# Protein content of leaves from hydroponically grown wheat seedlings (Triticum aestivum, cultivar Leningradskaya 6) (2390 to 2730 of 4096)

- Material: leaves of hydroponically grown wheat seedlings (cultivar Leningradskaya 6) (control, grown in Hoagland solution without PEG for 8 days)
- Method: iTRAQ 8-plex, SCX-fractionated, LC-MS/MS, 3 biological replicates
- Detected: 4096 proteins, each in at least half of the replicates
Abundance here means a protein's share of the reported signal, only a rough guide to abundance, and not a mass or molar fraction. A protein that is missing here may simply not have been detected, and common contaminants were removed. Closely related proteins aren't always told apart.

- LOC123046435, EF-hand domain-containing protein; 43 ppm
- LOC123080643, Uncharacterized protein; 43 ppm
- LOC100682462, Uncharacterized protein; 43 ppm
- LOC123045752, Plant intracellular Ras-group-related LRR protein 3; 43 ppm
- CAMPLR22A2D_LOCUS3594, adenine phosphoribosyltransferase; 43 ppm
- LOC123102406, Peptidase A1 domain-containing protein; 43 ppm
- LOC123046093, Uncharacterized protein; 43 ppm
- LOC123088588, Sucrose:sucrose 1-fructosyltransferase; 43 ppm
- LOC123102777, CN hydrolase domain-containing protein; 43 ppm
- LOC123150035, GDP-mannose 4 6-dehydratase; 43 ppm
- LOC123093971, Phospholipase D; 43 ppm
- LOC123078820, cytidine deaminase; 43 ppm
- LOC100136987, Peroxidase; 43 ppm
- LOC123144047, Glucose-6-phosphate 1-dehydrogenase; 43 ppm
- LOC123148155, DNA/RNA-binding protein Alba-like domain-containing protein; 43 ppm
- LOC123054874, glutathione transferase; 43 ppm
- A0A3B5YWS1, Nascent polypeptide-associated complex subunit beta; 43 ppm
- LOC123165523, Uncharacterized protein; 43 ppm
- LOC123096532, Uncharacterized protein; 42 ppm
- LOC123121505, Aspartyl aminopeptidase; 42 ppm
- LOC123164178, adenylate kinase; 42 ppm
- LOC123085776, ABC transporter domain-containing protein; 42 ppm
- CAMPLR22A2D_LOCUS2442, proline--tRNA ligase; 42 ppm
- LOC123079147, Hyaluronan/mRNA-binding protein domain-containing protein; 42 ppm
- LOC123054410, MORF/ORRM1/DAG-like MORF domain-containing protein; 42 ppm
- LOC123098902, Glutathione transferase; 42 ppm
- LOC123147553, Carboxypeptidase; 42 ppm
- LOC123138834, Protein kinase domain-containing protein; 42 ppm
- LOC123080925, Uncharacterized protein; 42 ppm
- LOC123166244, EF-hand domain-containing protein; 42 ppm
- A0A3B6RQD3, Ubiquitin-like domain-containing protein; 42 ppm
- A0A3B6QM83, Transmembrane 9 superfamily member; 42 ppm
- LOC123127440, Clp R domain-containing protein; 42 ppm
- A0A3B5ZW01, UDP-N-acetylmuramoyl-L-alanyl-D-glutamate--2 6-diaminopimelate ligase; 42 ppm
- LOC123138297, Peptidase M16C associated domain-containing protein; 42 ppm
- LOC123062308, Peptidase C14 caspase domain-containing protein; 42 ppm
- LOC123045023, proline--tRNA ligase; 42 ppm
- A0A3B6LYF8, Mitochondrial carrier protein; 42 ppm
- LOC123060543, DCC family protein; 42 ppm
- LOC123188990, 40S ribosomal protein S8; 41 ppm
- A0A3B6LIK3, Uncharacterized protein; 41 ppm
- LOC123113717, 40S ribosomal protein S15; 41 ppm
- A0A3B6LZC2, Uncharacterized protein; 41 ppm
- LOC123114032, J domain-containing protein; 41 ppm
- whGRP-1, Single-stranded nucleic acid binding protein; 41 ppm
- LOC123136536, Glucose-6-phosphate 1-dehydrogenase; 41 ppm
- LOC123110579, Peptidase A1 domain-containing protein; 41 ppm
- LOC123131572, Rhodanese domain-containing protein; 41 ppm
- LOC123046434, Protein argonaute 2; 41 ppm
- LOC123087659, Protein kinase domain-containing protein; 41 ppm
- LOC123068673, Chlorophyll a-b binding protein chloroplastic; 41 ppm
- LOC123167532, Haloacid dehalogenase-like hydrolase domain-containing protein Sgpp; 41 ppm
- LOC123166086, Uridine kinase; 41 ppm
- A0A3B5ZRK2, lactoylglutathione lyase; 41 ppm
- LOC123091751, Ribulose bisphosphate carboxylase/oxygenase activase chloroplastic; 41 ppm
- LOC542794, Ubiquinol oxidase; 41 ppm
- A0A3B6HYJ8, Methylthioribose-1-phosphate isomerase; 41 ppm
- CAMPLR22A2D_LOCUS2508, Genome assembly chromosome: II; 41 ppm
- LOC123136843, PRA1 family protein; 41 ppm
- LOC123146004, Thioredoxin domain-containing protein; 41 ppm
- LOC123087004, Thioredoxin domain-containing protein; 41 ppm
- LOC123138530, 20 kDa chaperonin, chloroplastic; 41 ppm
- LOC123093774, NAC-A/B domain-containing protein; 40 ppm
- A0A3B6EPN4, Ribonuclease T(2); 40 ppm
- LOC123105115, Protein kinase domain-containing protein; 40 ppm
- LOC123148281, Uncharacterized protein; 40 ppm
- LOC123045963, Isocitrate lyase; 40 ppm
- A0A3B6QGD5, HMG box domain-containing protein; 40 ppm
- A0A3B6ECS7, PH domain-containing protein; 40 ppm
- LOC123068679, GBF-interacting protein 1 N-terminal domain-containing protein; 40 ppm
- EFTS, Elongation factor Ts mitochondrial; 40 ppm
- TRAES_3BF022100040CFD_c1, Uncharacterized protein; 40 ppm
- LOC123155944, Tr-type G domain-containing protein; 40 ppm
- LOC123135785, fructan beta-(2,1)-fructosidase; 40 ppm
- LOC123085826, DEK-C domain-containing protein; 40 ppm
- LOC123143799, Peroxidase; 40 ppm
- CAD, cinnamyl-alcohol dehydrogenase; 40 ppm
- LOC123187424, 3-deoxy-8-phosphooctulonate synthase; 40 ppm
- LOC123078071, MoaB/Mog domain-containing protein; 40 ppm
- LOC123147480, J domain-containing protein; 39 ppm
- LOC123113676, 60S ribosomal protein L4 C-terminal domain-containing protein; 39 ppm
- CAMPLR22A2D_LOCUS4325, Genome assembly chromosome: II; 39 ppm
- A0A3B6KKG9, Heat shock 70 kDa protein mitochondrial; 39 ppm
- LOC123068277, Glutamate decarboxylase; 39 ppm
- LOC123167514, 3-hydroxyisobutyryl-CoA hydrolase; 39 ppm
- LOC123120214, riboflavin kinase; 39 ppm
- LOC123110432, glutathione transferase; 39 ppm
- LOC123182798, Uncharacterized protein; 39 ppm
- TRAES_3BF152900030CFD_c1, RRM domain-containing protein; 39 ppm
- Tatil, Temperature stress-induced lipocalin; 39 ppm
- LOC123180290, acetylornithine transaminase; 39 ppm
- LOC123060243, Enoyl reductase (ER) domain-containing protein; 39 ppm
- LOC123051598, UspA domain-containing protein; 39 ppm
- LOC123164196, Glutaredoxin domain-containing protein; 39 ppm
- Q4U0C9, Stress responsive protein; 39 ppm
- LOC123164564, Calcium-binding EF hand family protein; 39 ppm
- LOC123180873, NAD(P)H dehydrogenase (quinone); 39 ppm
- LOC123052630, Importin N-terminal domain-containing protein; 39 ppm
- LOC123179880, Uncharacterized protein; 39 ppm
- LOC123055225, Clathrin light chain; 39 ppm
- LOC123052577, SH3 domain-containing protein; 39 ppm
- LOC123128123, ornithine carbamoyltransferase; 39 ppm
- A0A3B6NRB4, RRM domain-containing protein; 38 ppm
- LOC543044, Uncharacterized protein; 38 ppm
- LOC123092812, Ribonucloprotein; 38 ppm
- LOC123168995, Xyloglucan endotransglucosylase/hydrolase; 38 ppm
- TRAES_3BF024700310CFD_c1, Peptidase M50 domain-containing protein; 38 ppm
- LOC123190288, MORF/ORRM1/DAG-like MORF domain-containing protein; 38 ppm
- LOC123122578, PB1 domain-containing protein; 38 ppm
- LOC123044051, Protein-serine/threonine kinase; 38 ppm
- LOC123146350, Uncharacterized protein; 38 ppm
- LOC123140117, oligopeptidase A; 38 ppm
- LOC123061301, Peptide deformylase; 38 ppm
- LOC123095906, UDP-glucose 6-dehydrogenase; 38 ppm
- LOC123102836, L-ascorbate peroxidase; 38 ppm
- LOC123120767, Tropinone reductase-like 3; 38 ppm
- MAPK, Mitogen-activated protein kinase; 38 ppm
- LOC123041401, Phosphatidylinositol-specific phospholipase C X domain-containing protein; 38 ppm
- LOC123079473, PsbP C-terminal domain-containing protein; 38 ppm
- LOC123072093, CRAL-TRIO domain-containing protein; 38 ppm
- A0A3B6IY40, Uncharacterized protein; 38 ppm
- LOC123167186, adenylate kinase; 38 ppm
- LOC123119000, Uncharacterized protein; 38 ppm
- LOC123063008, Uncharacterized protein; 38 ppm
- NCBP, Eukaryotic translation initiation factor NCBP; 38 ppm
- LOC123128966, Uncharacterized protein; 38 ppm
- LOC123097730, RRM domain-containing protein; 37 ppm
- A0A3B6RHA2, Acyl-coenzyme A oxidase; 37 ppm
- LOC123097981, Matrin-type domain-containing protein; 37 ppm
- LOC123158651, Acid phosphatase; 37 ppm
- LOC123113420, DM2 domain-containing protein; 37 ppm
- LOC123047136, Clu domain-containing protein; 37 ppm
- A0A3B6SK37, DNA topoisomerase I; 37 ppm
- LOC123044171, GRAM domain-containing protein; 37 ppm
- LOC123140154, NAD-dependent epimerase/dehydratase domain-containing protein; 37 ppm
- LOC123103323, Helicase ATP-binding domain-containing protein; 37 ppm
- V9HXE6, Remorin C-terminal domain-containing protein; 37 ppm
- TaALAD1a, Delta-aminolevulinic acid dehydratase; 37 ppm
- LOC123100820, AAA+ ATPase domain-containing protein; 37 ppm
- LOC123063153, DEK-C domain-containing protein; 37 ppm
- LOC123040814, Uncharacterized protein; 37 ppm
- A0A3B6QHH4, D-aminoacyl-tRNA deacylase; 37 ppm
- A0A3B6ED63, Water stress and hypersensitive response domain-containing protein; 37 ppm
- LOC123110244, Pyruvate dehydrogenase E1 component subunit beta; 37 ppm
- CAMPLR22A2D_LOCUS4880, Adenosylhomocysteinase; 37 ppm
- A0A3B5YRG3, Dehydroascorbate reductase; 37 ppm
- TRAES_3BF183000020CFD_c1, NADP-dependent oxidoreductase domain-containing protein; 37 ppm
- LOC100682438, aldehyde dehydrogenase (NAD(+)); 37 ppm
- LOC123156192, Charged multivesicular body protein 4b; 37 ppm
- LOC123149851, 4-hydroxy-4-methyl-2-oxoglutarate aldolase; 36 ppm
- TRAES_3BF156000020CFD_c1, Uncharacterized protein; 36 ppm
- LOC123063564, Thioredoxin domain-containing protein; 36 ppm
- LOC123088395, Glutathione S-transferase; 36 ppm
- LOC123135512, Allene oxide synthase; 36 ppm
- A0A3B6A011, threonine synthase; 36 ppm
- LOC123088082, Saposin B-type domain-containing protein; 36 ppm
- LOC123102463, Purple acid phosphatase; 36 ppm
- LOC123071773, Signal recognition particle subunit SRP72; 36 ppm
- LOC123121303, NECAP PHear domain-containing protein; 36 ppm
- LOC123061656, Naphthoate synthase; 36 ppm
- LOC123146173, Cytochrome P450; 36 ppm
- LOC123113580, (S)-2-hydroxy-acid oxidase; 36 ppm
- LOC123110224, Uncharacterized protein; 36 ppm
- LOC123045761, Isopropylmalate dehydrogenase-like domain-containing protein; 36 ppm
- A0A341WWT4, Vacuolar protein sorting-associated protein 29; 36 ppm
- A0A3B6B754, Uncharacterized protein; 36 ppm
- LOC123077212, Shikimate kinase; 36 ppm
- LOC123144783, Uncharacterized protein; 36 ppm
- LOC123040769, Cysteine proteinase inhibitor; 36 ppm
- CAMPLR22A2D_LOCUS142, Genome assembly chromosome: II; 36 ppm
- A0A3B6KGN8, Uncharacterized protein; 36 ppm
- LOC123080264, RRM domain-containing protein; 36 ppm
- LOC123131902, glutamate--tRNA ligase; 36 ppm
- A0A3B6R7X1, Uncharacterized protein; 36 ppm
- A0A3B6TT11, EF-hand domain-containing protein; 36 ppm
- CAMPLR22A2D_LOCUS1992, Genome assembly chromosome: II; 36 ppm
- LOC123189667, MI domain-containing protein; 36 ppm
- XTH, Probable xyloglucan endotransglucosylase/hydrolase; 36 ppm
- LOC123105773, Glycosyl transferase family 3 domain-containing protein; 35 ppm
- LOC123163220, Probable alanine--tRNA ligase chloroplastic; 35 ppm
- LOC123110207, MBD domain-containing protein; 35 ppm
- LOC123190838, Fibronectin type III-like domain-containing protein; 35 ppm
- LOC123103936, Glabrous enhancer-binding protein-like DBD domain-containing protein; 35 ppm
- LOC123045389, Alkaline/neutral invertase; 35 ppm
- LOC123070878, V-type proton ATPase subunit C; 35 ppm
- A0A3B6TIX1, Glutamate-1-semialdehyde 2 1-aminomutase; 35 ppm
- D3KVP3, Purple acid phosphatase; 35 ppm
- LOC123080618, S-formylglutathione hydrolase; 35 ppm
- A0A3B6LJD4, DUF3700 domain-containing protein; 35 ppm
- CAMPLR22A2D_LOCUS3293, Genome assembly chromosome: II; 35 ppm
- LOC123059084, GH18 domain-containing protein; 35 ppm
- LOC123166038, Flavin-containing monooxygenase; 35 ppm
- A0A3B5XZV6, Cytochrome P450; 35 ppm
- LOC123186876, NADP-dependent oxidoreductase domain-containing protein; 35 ppm
- A0A3B6BZN2, NmrA-like domain-containing protein; 35 ppm
- LOC123121778, Glucose-6-phosphate isomerase; 35 ppm
- LOC123127794, Tudor domain-containing protein; 35 ppm
- LOC123097733, AAA+ ATPase domain-containing protein; 35 ppm
- LOC123139021, Rieske domain-containing protein; 35 ppm
- LOC123143764, C2 domain-containing protein; 35 ppm
- LOC123043246, Stress-response A/B barrel domain-containing protein; 35 ppm
- A0A3B6NJQ4, Chlorophyll a-b binding protein chloroplastic; 35 ppm
- LOC123189796, Uncharacterized protein; 35 ppm
- CAMPLR22A2D_LOCUS3858, NAD(P)H-quinone oxidoreductase subunit M chloroplastic; 35 ppm
- LOC123044617, Beta-amylase; 35 ppm
- LOC123165104, PPIase cyclophilin-type domain-containing protein; 35 ppm
- LOC123137560, NAD(P)H-hydrate epimerase; 35 ppm
- LOC123183070, UBC core domain-containing protein; 35 ppm
- A0A3B6C6G0, 40S ribosomal protein S8; 35 ppm
- LOC123188196, Phytocyanin domain-containing protein; 35 ppm
- TRAES_3BF003200130CFD_c1, UDP-arabinopyranose mutase; 35 ppm
- A0A3B6KAS4, glutathione transferase; 35 ppm
- CAMPLR22A2D_LOCUS5764, inorganic diphosphatase; 35 ppm
- LOC123091244, Sucrose-phosphate synthase; 35 ppm
- LOC123166363, Lysosomal Pro-X carboxypeptidase; 35 ppm
- LOC100037540, Carboxypeptidase; 35 ppm
- LOC606321, Plastid lipid-associated protein/fibrillin conserved domain-containing protein; 35 ppm
- LOC123182872, VIP1 protein; 34 ppm
- CAMPLR22A2D_LOCUS627, Amine oxidase; 34 ppm
- LOC123102561, PsbP C-terminal domain-containing protein; 34 ppm
- LOC123110908, Protein RETICULATA-RELATED 1 chloroplastic; 34 ppm
- LOC123046128, Peptidoglycan binding-like domain-containing protein; 34 ppm
- A0A3B6AQG3, Arginase; 34 ppm
- LOC123085497, Cation-transporting P-type ATPase N-terminal domain-containing protein; 34 ppm
- LOC123127263, AAA+ ATPase domain-containing protein; 34 ppm
- CAMPLR22A2D_LOCUS2583, Purple acid phosphatase; 34 ppm
- LOC123055194, Dihydroorotate dehydrogenase (quinone) mitochondrial; 34 ppm
- TRAES_3BF091100230CFD_c1, Small ubiquitin-related modifier; 34 ppm
- LOC123099928, Macro domain-containing protein; 34 ppm
- TRAES_3BF047600010CFD_c1, Protein ROOT HAIR DEFECTIVE 3 homolog; 34 ppm
- A0A3B6I1X3, FAD/NAD(P)-binding domain-containing protein; 34 ppm
- A0A3B6MP63, DUF3700 domain-containing protein; 34 ppm
- LOC123123864, STI1/HOP DP domain-containing protein; 34 ppm
- LOC123182679, Phosphotransferase; 34 ppm
- LOC123139946, Histone H2A; 34 ppm
- LOC123182335, Bacterial surface antigen (D15) domain-containing protein; 34 ppm
- LOC123137749, Uncharacterized protein; 34 ppm
- LOC123096736, Ribulose bisphosphate carboxylase/oxygenase activase chloroplastic; 34 ppm
- LOC123141478, Photosynthetic NDH subunit of lumenal location 2 chloroplastic; 34 ppm
- rab, Rab protein; 34 ppm
- LOC123166347, Uncharacterized protein; 34 ppm
- LOC123045905, 6 7-dimethyl-8-ribityllumazine synthase; 34 ppm
- LOC123056065, Uncharacterized protein; 34 ppm
- LOC123133396, Peroxidase; 33 ppm
- LOC123123707, Dipeptidylpeptidase IV N-terminal domain-containing protein; 33 ppm
- LOC123044487, Phytocyanin domain-containing protein; 33 ppm
- LOC123104909, Pyruvate dehydrogenase E1 component subunit beta; 33 ppm
- LOC123130189, Uncharacterized protein; 33 ppm
- LOC542958, Sucrose-phosphate synthase; 33 ppm
- LOC100682432, Glycosyltransferase; 33 ppm
- LOC123038214, Dihydrolipoyl dehydrogenase; 33 ppm
- LOC123189204, Stress protein DDR48; 33 ppm
- LOC123188722, RRM domain-containing protein; 33 ppm
- LOC123162424, FAD/NAD(P)-binding domain-containing protein; 33 ppm
- LOC123070399, Germin-like protein; 33 ppm
- LOC123150488, peptidylprolyl isomerase; 33 ppm
- LOC123125742, Mitochondrial carnitine/acylcarnitine carrier-like protein; 33 ppm
- LOC123145014, tripeptidyl-peptidase II; 33 ppm
- LOC123078578, NADP-dependent oxidoreductase domain-containing protein; 33 ppm
- LOC123098903, glutathione transferase; 33 ppm
- LOC123060310, Dienelactone hydrolase domain-containing protein; 33 ppm
- PHGPX6, Glutathione peroxidase; 33 ppm
- LOC123136182, DNA damage-binding protein 1; 33 ppm
- LOC123102920, adenylate kinase; 33 ppm
- LOC123186191, Bet v I/Major latex protein domain-containing protein; 32 ppm
- TRAES_3BF093600150CFD_c1, Alliinase C-terminal domain-containing protein; 32 ppm
- A0A3B6RQ44, GST N-terminal domain-containing protein; 32 ppm
- Glb3, Beta-1 3-glucanase; 32 ppm
- LOC123115313, Proteasome subunit beta; 32 ppm
- LOC123104987, sulfate adenylyltransferase; 32 ppm
- TRAES_3BF086200040CFD_c1, Hemimethylated DNA-binding domain-containing protein; 32 ppm
- LOC123181172, Electron transfer flavoprotein-ubiquinone oxidoreductase; 32 ppm
- LOC123102981, TLDc domain-containing protein; 32 ppm
- Cht2, chitinase; 32 ppm
- LOC542887, Thaumatin-like protein; 32 ppm
- A0A3B6UBU1, C2 domain-containing protein; 32 ppm
- LOC123139873, CBS domain-containing protein; 32 ppm
- CAMPLR22A2D_LOCUS4310, Genome assembly chromosome: II; 32 ppm
- LOC123132647, Lipoxygenase; 32 ppm
- A0A3B6RQC6, CRAL-TRIO domain-containing protein; 32 ppm
- LOC123104196, NAD(P)-binding domain-containing protein; 32 ppm
- LOC123186355, Uncharacterized protein; 32 ppm
- LOC123044294, Macro domain-containing protein; 32 ppm
- LOC123143712, IQ domain-containing protein IQM3; 32 ppm
- GATA, Glutamyl-tRNA(Gln) amidotransferase subunit A chloroplastic/mitochondrial; 32 ppm
- TRAES_3BF060600140CFD_c1, Uncharacterized protein; 32 ppm
- Prx111-A, Peroxidase; 32 ppm
- rpl32, Large ribosomal subunit protein bL32c; 32 ppm
- LOC123112560, Ribulose-phosphate 3-epimerase; 32 ppm
- LOC123123472, Uncharacterized protein; 32 ppm
- A0A3B6KDC8, Uncharacterized protein; 32 ppm
- LOC123107987, Glycosyltransferase; 32 ppm
- LOC123093923, Glycosyltransferase; 32 ppm
- LOC123122708, Uncharacterized protein; 32 ppm
- LOC123191521, Fungal lipase-like domain-containing protein; 32 ppm
- LOC123051552, Ubiquinol-cytochrome c reductase complex 6.7 kDa protein; 32 ppm
- CAMPLR22A2D_LOCUS1617, Genome assembly chromosome: II; 32 ppm
- LOC123171566, AAA+ ATPase domain-containing protein; 32 ppm
- A0A3B6QGP2, Ribosomal protein L2 C-terminal domain-containing protein; 31 ppm
- LOC123183083, J domain-containing protein; 31 ppm
- A0A3B6PLR8, S-adenosylmethionine synthase; 31 ppm
- LOC123184181, Association with the SNF1 complex (ASC) domain-containing protein; 31 ppm
- LOC123080489, MGS-like domain-containing protein; 31 ppm
- LOC123121137, AB hydrolase-1 domain-containing protein; 31 ppm
- LOC123119725, BAT2 N-terminal domain-containing protein; 31 ppm
- A0A3B6RDG5, AB hydrolase-1 domain-containing protein; 31 ppm
- LOC123104330, Multiple organellar RNA editing factor 8 chloroplastic/mitochondrial; 31 ppm
- LOC123077225, Uncharacterized protein; 31 ppm
- LOC100192160, Subtilisin-like protease; 31 ppm
- LOC123046150, Elongation factor G chloroplastic; 31 ppm
- LOC123151655, peptidylprolyl isomerase; 31 ppm
- A0A3B6DBJ8, isopentenyl-diphosphate Delta-isomerase; 31 ppm
- LOC123087845, N-acetyltransferase domain-containing protein; 31 ppm
- LOC123125963, Plastid lipid-associated protein/fibrillin conserved domain-containing protein; 31 ppm
- LOC123085142, Caleosin; 31 ppm
- LOC123098263, Mitochondrial processing peptidase beta subunit; 31 ppm
- LOC123112567, Purple acid phosphatase; 31 ppm
- LOC123164393, Co-chaperone protein p23; 31 ppm
- LOC123080740, Uridine 5'-monophosphate synthase; 31 ppm
- LOC123181881, G domain-containing protein; 31 ppm
- LOC123105331, MD-2-related lipid-recognition domain-containing protein; 31 ppm
- LOC123191463, AIG1-type G domain-containing protein; 31 ppm
- LOC123149018, SET domain-containing protein; 31 ppm
- LOC123174596, Uncharacterized protein; 31 ppm
- LOC123188192, Chalcone--flavanone isomerase; 31 ppm
- TRAES_3BF091400340CFD_c1, tryptophan synthase; 31 ppm
- LOC123151954, Isochorismatase-like domain-containing protein; 31 ppm
- OMT1, Flavone O-methyltransferase 1; 30 ppm
- LOC123090986, Uncharacterized protein; 30 ppm
- A0A3B6MNZ9, Uncharacterized protein; 30 ppm
- LOC123047159, beta-ketoacyl-[acyl-carrier-protein] synthase III; 30 ppm
- LOC100037577, Fasciclin-like protein FLA15; 30 ppm
- A0A3B6MNI6, Uncharacterized protein; 30 ppm
- LOC123141350, malate dehydrogenase; 30 ppm
- LOC123160118, 14-3-3 domain-containing protein; 30 ppm
- LOC123123007, Thioredoxin domain-containing protein; 30 ppm
- LOC123122837, Beta-glucosidase; 30 ppm
- A0A3B6ISZ5, non-reducing end alpha-L-arabinofuranosidase; 30 ppm
- LOC123061628, Isocitrate dehydrogenase; 30 ppm
- LOC123168517, Catalase; 30 ppm
- LOC123052263, MO25-like protein; 30 ppm